## AGFG1, ArfGAP with FG repeats 1 in Chlorocebus sabaeus

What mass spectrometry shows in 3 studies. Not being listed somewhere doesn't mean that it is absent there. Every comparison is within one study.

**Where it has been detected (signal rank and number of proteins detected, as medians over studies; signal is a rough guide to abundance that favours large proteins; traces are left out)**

  COS-7 cells — rank 2200 of 7900 (1 study)
  Vero E6 cells (Chlorocebus sabaeus with Severe acute respiratory syndrome coronavirus 2) — rank 2600 of 5300 (2 studies, 2200 to 2900)
  Vero E6 cells — rank 3200 of 6100 (1 study)